Bos taurus Actin, aortic smooth muscle (ACTA2)

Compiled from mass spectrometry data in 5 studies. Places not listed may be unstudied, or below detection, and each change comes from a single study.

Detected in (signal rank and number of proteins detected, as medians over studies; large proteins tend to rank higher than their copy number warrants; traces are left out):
granulosa cells  rank 16 of 4100 (1 study)
kidney  rank 200 of 5200 (1 study)
liver  rank 310 of 720 (1 study)
Brie cheese (microbial community with Bos taurus)  rank 660 of 1400 (1 study)

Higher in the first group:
primary bovine myoblast lines derived from skeletal muscle and expanded in culture | conventional differentiation medium vs undifferentiated myoblasts in myoblast medium | 3.4x (n=2)